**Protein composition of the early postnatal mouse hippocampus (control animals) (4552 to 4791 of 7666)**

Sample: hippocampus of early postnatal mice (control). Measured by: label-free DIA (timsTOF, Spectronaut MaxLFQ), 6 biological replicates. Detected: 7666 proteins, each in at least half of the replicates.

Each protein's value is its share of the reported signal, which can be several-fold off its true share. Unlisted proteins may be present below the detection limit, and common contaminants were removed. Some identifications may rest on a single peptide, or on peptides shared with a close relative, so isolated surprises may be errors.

| Rank | Gene name | Protein name | Amount (ppm) |
| --- | --- | --- | --- |
| 4552 | Spred2 | Sprouty-related, EVH1 domain-containing protein 2 | 12 |
| 4553 | Exd2 | Exonuclease 3'-5' domain-containing protein 2 | 12 |
| 4554 | Spats2l | SPATS2-like protein | 12 |
| 4555 | Hikeshi | Protein Hikeshi | 12 |
| 4556 | Csdc2 | Cold shock domain-containing protein C2 | 12 |
| 4557 | Etnk1 | Ethanolamine kinase 1 | 12 |
| 4558 | Gpc6 | Glypican-6 | 12 |
| 4559 | Ptma | Prothymosin alpha | 12 |
| 4560 | Nf2 | Merlin | 12 |
| 4561 | Tarbp2 | RISC-loading complex subunit TARBP2 | 12 |
| 4562 | Ugt2a1 | UDP-glucuronosyltransferase 2A1 | 12 |
| 4563 | Grin3a | Glutamate receptor ionotropic, NMDA 3A | 12 |
| 4564 | Ddn | Dendrin | 12 |
| 4565 | Gria4 | Glutamate receptor | 12 |
| 4566 | Htr1a | 5-hydroxytryptamine receptor 1A | 12 |
| 4567 | Rela | Transcription factor p65 | 12 |
| 4568 | Dpp7 | Dipeptidyl peptidase 2 | 12 |
| 4569 | Nemf | Ribosome quality control complex subunit NEMF | 12 |
| 4570 | Tmem160 | Transmembrane protein 160 | 12 |
| 4571 | Erlin1 | Erlin-1 | 12 |
| 4572 | Fer | Tyrosine-protein kinase Fer | 12 |
| 4573 | Rabgap1l | Rab GTPase-activating protein 1-like | 12 |
| 4574 | Steap3 | Metalloreductase STEAP3 | 12 |
| 4575 | Snx19 | Sorting nexin-19 | 12 |
| 4576 | Wwox | WW domain-containing oxidoreductase | 12 |
| 4577 | Sybu | Syntabulin | 12 |
| 4578 | Epb41 | Protein 4.1 | 12 |
| 4579 | Shmt1 | Serine hydroxymethyltransferase, cytosolic | 12 |
| 4580 | Exosc10 | Exosome complex component 10 | 12 |
| 4581 | Ctcf | Transcriptional repressor CTCF | 12 |
| 4582 | Ebp | 3-beta-hydroxysteroid-Delta(8),Delta(7)-isomerase | 12 |
| 4583 | Ablim3 | Actin-binding LIM protein 3 | 12 |
| 4584 | Ppp1r1b | Protein phosphatase 1 regulatory subunit 1B | 12 |
| 4585 | Mlf2 | Myeloid leukemia factor 2 | 12 |
| 4586 | Rpa3 | Replication protein A 14 kDa subunit | 12 |
| 4587 | Ctdp1 | RNA polymerase II subunit A C-terminal domain phosphatase | 12 |
| 4588 | Ccdc85a | Coiled-coil domain-containing protein 85A | 12 |
| 4589 | Tnfaip8l3 | Tumor necrosis factor alpha-induced protein 8-like protein 3 | 12 |
| 4590 | Tdg | G/T mismatch-specific thymine DNA glycosylase | 12 |
| 4591 | Prr7 | Proline-rich protein 7 | 12 |
| 4592 | Ddx50 | ATP-dependent RNA helicase DDX50 | 12 |
| 4593 | Asph | Aspartyl/asparaginyl beta-hydroxylase | 12 |
| 4594 | Ppp1r13b | Apoptosis-stimulating of p53 protein 1 | 12 |
| 4595 | Oxsm | 3-oxoacyl-[acyl-carrier-protein] synthase, mitochondrial | 12 |
| 4596 | Ptpn12 | Tyrosine-protein phosphatase non-receptor type 12 | 12 |
| 4597 | Gna12 | Guanine nucleotide-binding protein subunit alpha-12 | 12 |
| 4598 | Engase | Cytosolic endo-beta-N-acetylglucosaminidase | 12 |
| 4599 | Mrps25 | Small ribosomal subunit protein mS25 | 12 |
| 4600 | Tmem263 | Transmembrane protein 263 | 12 |
| 4601 | Heatr3 | HEAT repeat-containing protein 3 | 12 |
| 4602 | Sdf2l1 | Stromal cell-derived factor 2-like protein 1 | 12 |
| 4603 | Babam1 | BRISC and BRCA1-A complex member 1 | 12 |
| 4604 | Maip1 | m-AAA protease-interacting protein 1, mitochondrial | 12 |
| 4605 | Sdhaf2 | Succinate dehydrogenase assembly factor 2, mitochondrial | 12 |
| 4606 | Ankrd34b | Ankyrin repeat domain-containing protein 34B | 12 |
| 4607 | Hivep2 | Transcription factor HIVEP2 | 12 |
| 4608 | Vwa1 | von Willebrand factor A domain-containing protein 1 | 12 |
| 4609 | Kctd6 | BTB/POZ domain-containing protein KCTD6 | 12 |
| 4610 | Nup58 | Nucleoporin p58/p45 | 12 |
| 4611 | Lonp2 | Lon protease homolog 2, peroxisomal | 12 |
| 4612 | Ncbp2 | Nuclear cap-binding protein subunit 2 | 12 |
| 4613 | Nup37 | Nucleoporin Nup37 | 12 |
| 4614 | Dohh | Deoxyhypusine hydroxylase | 12 |
| 4615 | Ipo13 | Importin-13 | 12 |
| 4616 | Arhgef26 | Rho guanine nucleotide exchange factor (GEF) 26 | 12 |
| 4617 | Bcl7a | B-cell CLL/lymphoma 7 protein family member A | 12 |
| 4618 | Ovca2 | Esterase OVCA2 | 12 |
| 4619 | Thra | Thyroid hormone receptor alpha | 12 |
| 4620 | Fmn1 | Formin-1 | 12 |
| 4621 | Celf6 | CUGBP Elav-like family member 6 | 12 |
| 4622 | Acot2 | Acyl-coenzyme A thioesterase 2, mitochondrial | 12 |
| 4623 | Svip | Small VCP/p97-interacting protein | 12 |
| 4624 | Mrps24 | Small ribosomal subunit protein uS3m | 12 |
| 4625 | Ctnnbip1 | Beta-catenin-interacting protein 1 | 12 |
| 4626 | Phkg1 | Phosphorylase b kinase gamma catalytic chain, skeletal muscle/heart isoform | 11 |
| 4627 | Trp53i11 | Tumor protein p53-inducible protein 11 | 11 |
| 4628 | Cdh20 | Cadherin-20 | 11 |
| 4629 | Cox20 | Cytochrome c oxidase assembly protein COX20, mitochondrial | 11 |
| 4630 | Dido1 | Death-inducer obliterator 1 | 11 |
| 4631 | Usp34 | Ubiquitin carboxyl-terminal hydrolase 34 | 11 |
| 4632 | Tmem201 | Transmembrane protein 201 | 11 |
| 4633 | Zeb2 | Zinc finger E-box-binding homeobox 2 | 11 |
| 4634 | Irs2 | Insulin receptor substrate 2 | 11 |
| 4635 | Commd8 | COMM domain-containing protein 8 | 11 |
| 4636 | Tsc22d4 | TSC22 domain family protein 4 | 11 |
| 4637 | Hdac1 | Histone deacetylase 1 | 11 |
| 4638 | Igsf1 | Immunoglobulin superfamily member 1 | 11 |
| 4639 | Rragc | Ras-related GTP-binding protein C | 11 |
| 4640 | Fbxw9 | F-box and WD-40 domain protein 9 | 11 |
| 4641 | Snrpb2 | U2 small nuclear ribonucleoprotein B'' | 11 |
| 4642 | Ermn | Ermin | 11 |
| 4643 | Dock11 | Dedicator of cytokinesis protein 11 | 11 |
| 4644 | Abhd17c | Alpha/beta hydrolase domain-containing protein 17C | 11 |
| 4645 | Lin7b | Protein lin-7 homolog B | 11 |
| 4646 | Pcbd2 | Pterin-4-alpha-carbinolamine dehydratase 2 | 11 |
| 4647 | Cdh9 | Cadherin-9 | 11 |
| 4648 | Creld2 | Protein disulfide isomerase Creld2 | 11 |
| 4649 | Zc3h4 | Zinc finger CCCH domain-containing protein 4 | 11 |
| 4650 | Pdlim1 | PDZ and LIM domain protein 1 | 11 |
| 4651 | Rsl1d1 | Ribosomal L1 domain-containing protein 1 | 11 |
| 4652 | Sbno1 | Protein strawberry notch homolog 1 | 11 |
| 4653 | Cuedc2 | CUE domain-containing protein 2 | 11 |
| 4654 | Sntb1 | Beta-1-syntrophin | 11 |
| 4655 | Polr2g | DNA-directed RNA polymerase II subunit RPB7 | 11 |
| 4656 | Prelid3a | PRELI domain containing protein 3A | 11 |
| 4657 | Phldb1 | Pleckstrin homology-like domain family B member 1 | 11 |
| 4658 | Ccnyl1 | Cyclin-Y-like protein 1 | 11 |
| 4659 | Ccdc124 | Coiled-coil domain-containing protein 124 | 11 |
| 4660 | Magee2 | MAGE family member E2 | 11 |
| 4661 | Prpf38b | Pre-mRNA-splicing factor 38B | 11 |
| 4662 | Ston2 | Stonin-2 | 11 |
| 4663 | Adrm1 | Proteasomal ubiquitin receptor ADRM1 | 11 |
| 4664 | Zcchc8 | Zinc finger CCHC domain-containing protein 8 | 11 |
| 4665 | Tfip11 | Tuftelin-interacting protein 11 | 11 |
| 4666 | mt-Nd2 | NADH-ubiquinone oxidoreductase chain 2 | 11 |
| 4667 | Pbrm1 | Protein polybromo-1 | 11 |
| 4668 | Coq10a | Coenzyme Q10A | 11 |
| 4669 | Sema4b | Semaphorin-4B | 11 |
| 4670 | Tpm2 | Tropomyosin beta chain | 11 |
| 4671 | Tapt1 | Transmembrane anterior posterior transformation protein 1 | 11 |
| 4672 | Smim8 | Small integral membrane protein 8 | 11 |
| 4673 | Zdhhc17 | Palmitoyltransferase ZDHHC17 | 11 |
| 4674 | Lonrf2 | LON peptidase N-terminal domain and ring finger 2 | 11 |
| 4675 | Asb6 | Ankyrin repeat and SOCS box protein 6 | 11 |
| 4676 | Tex2 | Testis-expressed protein 2 | 11 |
| 4677 | Rmnd5a | E3 ubiquitin-protein ligase RMND5A | 11 |
| 4678 | Spata2 | Spermatogenesis-associated protein 2 | 11 |
| 4679 | Bccip | BRCA2 and CDKN1A-interacting protein | 11 |
| 4680 | Pacsin3 | Protein kinase C and casein kinase II substrate protein 3 | 11 |
| 4681 | Tesc | Calcineurin B homologous protein 3 | 11 |
| 4682 | Ptprr | Receptor-type tyrosine-protein phosphatase R | 11 |
| 4683 | Prickle1 | Prickle-like protein 1 | 11 |
| 4684 | Spag7 | Sperm-associated antigen 7 | 11 |
| 4685 | Elp6 | Elongator complex protein 6 | 11 |
| 4686 | Arih2 | E3 ubiquitin-protein ligase ARIH2 | 11 |
| 4687 | Gfm2 | Ribosome-releasing factor 2, mitochondrial | 11 |
| 4688 | Os9 | Protein OS-9 | 11 |
| 4689 | Sdhd | Succinate dehydrogenase [ubiquinone] cytochrome b small subunit, mitochondrial | 11 |
| 4690 | Qrich1 | Glutamine-rich protein 1 | 11 |
| 4691 | Tex264 | Testis-expressed protein 264 homolog | 11 |
| 4692 | Commd6 | COMM domain-containing protein 6 | 11 |
| 4693 | Dennd4a | DENN/MADD domain-containing 4A | 11 |
| 4694 | Sgsm3 | Small G protein signaling modulator 3 | 11 |
| 4695 | Slit3 | Slit homolog 3 protein | 11 |
| 4696 | Dcaf5 | DDB1- and CUL4-associated factor 5 | 11 |
| 4697 | Yeats4 | YEATS domain-containing protein 4 | 11 |
| 4698 | Lyst | Lysosomal-trafficking regulator | 11 |
| 4699 | Igfbp7 | Insulin-like growth factor-binding protein 7 | 11 |
| 4700 | Rprd2 | Regulation of nuclear pre-mRNA domain-containing protein 2 | 11 |
| 4701 | Mrpl44 | Large ribosomal subunit protein mL44 | 11 |
| 4702 | Pars2 | Probable proline--tRNA ligase, mitochondrial | 11 |
| 4703 | Phospho1 | Phosphoethanolamine/phosphocholine phosphatase | 11 |
| 4704 | Dnajc16 | DnaJ homolog subfamily C member 16 | 11 |
| 4705 | Esam | Endothelial cell-selective adhesion molecule | 11 |
| 4706 | Scn8a | Sodium channel protein | 11 |
| 4707 | Tmem178b | Transmembrane protein 178B | 11 |
| 4708 | Odr4 | Protein odr-4 homolog | 11 |
| 4709 | Pofut2 | GDP-fucose protein O-fucosyltransferase 2 | 11 |
| 4710 | Kirrel3 | Kin of IRRE-like protein 3 | 11 |
| 4711 | Myo5b | Unconventional myosin-Vb | 11 |
| 4712 | Tanc1 | Protein TANC1 | 11 |
| 4713 | Mrpl22 | Large ribosomal subunit protein uL22m | 11 |
| 4714 | Cnot10 | CCR4-NOT transcription complex subunit 10 | 11 |
| 4715 | Slc24a4 | Sodium/potassium/calcium exchanger 4 | 11 |
| 4716 | Fgfr3 | Fibroblast growth factor receptor 3 | 11 |
| 4717 | Prpf40b | Pre-mRNA-processing factor 40 homolog B | 11 |
| 4718 | Glrx2 | Glutaredoxin-2, mitochondrial | 11 |
| 4719 | Saal1 | Protein SAAL1 | 11 |
| 4720 | Mrps6 | Small ribosomal subunit protein bS6m | 11 |
| 4721 | Msmo1 | Methylsterol monooxygenase 1 | 11 |
| 4722 | Egln1 | Egl nine homolog 1 | 11 |
| 4723 | Minpp1 | Multiple inositol polyphosphate phosphatase 1 | 11 |
| 4724 | Lmbrd2 | G-protein coupled receptor-associated protein LMBRD2 | 11 |
| 4725 | Map2k7 | Dual specificity mitogen-activated protein kinase kinase 7 | 11 |
| 4726 | Gyg1 | Glycogenin-1 | 11 |
| 4727 | Enpp4 | Bis(5'-adenosyl)-triphosphatase enpp4 | 11 |
| 4728 | Serpina1a/Serpina1c | Alpha-1-antitrypsin 1-1 | 11 |
| 4729 | Wnk3 | Serine/threonine-protein kinase WNK3 | 11 |
| 4730 | Kcnb1 | Potassium voltage-gated channel subfamily B member 1 | 11 |
| 4731 | Igf1r | Insulin-like growth factor 1 receptor | 11 |
| 4732 | Desi1 | Desumoylating isopeptidase 1 | 11 |
| 4733 | Mfap1a/Mfap1b | Microfibrillar-associated protein 1A | 11 |
| 4734 | Coq8b | Atypical kinase COQ8B, mitochondrial | 11 |
| 4735 | Ndufaf5 | Arginine-hydroxylase NDUFAF5, mitochondrial | 11 |
| 4736 | Ikbkg | NF-kappa-B essential modulator | 11 |
| 4737 | Samd14 | Sterile alpha motif domain-containing protein 14 | 11 |
| 4738 | Armt1 | Damage-control phosphatase ARMT1 | 11 |
| 4739 | Ccdc90b | Coiled-coil domain-containing protein 90B, mitochondrial | 11 |
| 4740 | Pag1 | Phosphoprotein associated with glycosphingolipid-enriched microdomains 1 | 11 |
| 4741 | Palm3 | Paralemmin-3 | 11 |
| 4742 | Mrpl14 | Large ribosomal subunit protein uL14m | 10 |
| 4743 | Mrps33 | Small ribosomal subunit protein mS33 | 10 |
| 4744 | P33monox | Putative monooxygenase p33MONOX | 10 |
| 4745 | Upf3b | UPF3 regulator of nonsense transcripts homolog B (yeast) | 10 |
| 4746 | Alg1 | Chitobiosyldiphosphodolichol beta-mannosyltransferase | 10 |
| 4747 | Gprasp2 | G-protein coupled receptor-associated sorting protein 2 | 10 |
| 4748 | Prph | Peripherin | 10 |
| 4749 | Xpr1 | Solute carrier family 53 member 1 | 10 |
| 4750 | Lama1 | Laminin subunit alpha-1 | 10 |
| 4751 | Nup85 | Nuclear pore complex protein Nup85 | 10 |
| 4752 | Cacng3 | Voltage-dependent calcium channel gamma-3 subunit | 10 |
| 4753 | Capg | Macrophage-capping protein | 10 |
| 4754 | Paox | Peroxisomal N(1)-acetyl-spermine/spermidine oxidase | 10 |
| 4755 | Ddhd1 | Phospholipase DDHD1 | 10 |
| 4756 | Ube2f | NEDD8-conjugating enzyme UBE2F | 10 |
| 4757 | Osbpl11 | Oxysterol-binding protein-related protein 11 | 10 |
| 4758 | Cnst | Consortin | 10 |
| 4759 | Mkrn2 | E3 ubiquitin-protein ligase makorin-2 | 10 |
| 4760 | Mrps21 | Small ribosomal subunit protein bS21m | 10 |
| 4761 | Fam151b | Protein FAM151B | 10 |
| 4762 | Rgs7bp | Regulator of G-protein signaling 7-binding protein | 10 |
| 4763 | Cd109 | CD109 antigen | 10 |
| 4764 | Unc119b | Protein unc-119 homolog B | 10 |
| 4765 | Megf9 | Multiple epidermal growth factor-like domains protein 9 | 10 |
| 4766 | Vezt | Vezatin | 10 |
| 4767 | Crbn | Protein cereblon | 10 |
| 4768 | Myo9a | Unconventional myosin-IXa | 10 |
| 4769 | Ggact | Gamma-glutamylaminecyclotransferase | 10 |
| 4770 | Cox7a2l | Cytochrome c oxidase subunit 7A2-like, mitochondrial | 10 |
| 4771 | Rnf157 | E3 ubiquitin ligase Rnf157 | 10 |
| 4772 | Strada | STE20-related kinase adapter protein alpha | 10 |
| 4773 | Wdfy1 | WD repeat and FYVE domain-containing protein 1 | 10 |
| 4774 | Brd3 | Bromodomain-containing protein 3 | 10 |
| 4775 | Jup | Junction plakoglobin | 10 |
| 4776 | Aftph | Aftiphilin | 10 |
| 4777 | Lama2 | Laminin subunit alpha-2 | 10 |
| 4778 | Ldb2 | LIM domain-binding protein 2 | 10 |
| 4779 | Hpf1 | Histone PARylation factor 1 | 10 |
| 4780 | Clcc1 | Chloride channel CLIC-like protein 1 | 10 |
| 4781 | Cnot11 | CCR4-NOT transcription complex subunit 11 | 10 |
| 4782 | Efnb1 | Ephrin-B1 | 10 |
| 4783 | Fgf12 | Fibroblast growth factor 12 | 10 |
| 4784 | Mtg1 | Mitochondrial ribosome-associated GTPase 1 | 10 |
| 4785 | Eny2 | Transcription and mRNA export factor ENY2 | 10 |
| 4786 | Rabep2 | Rab GTPase-binding effector protein 2 | 10 |
| 4787 | Chst2 | Carbohydrate sulfotransferase 2 | 10 |
| 4788 | Fbxo21 | F-box only protein 21 | 10 |
| 4789 | Maea | E3 ubiquitin-protein transferase MAEA | 10 |
| 4790 | Ces1c | Carboxylesterase 1C | 10 |
| 4791 | Mtus2 | Microtubule-associated tumor suppressor candidate 2 homolog | 10 |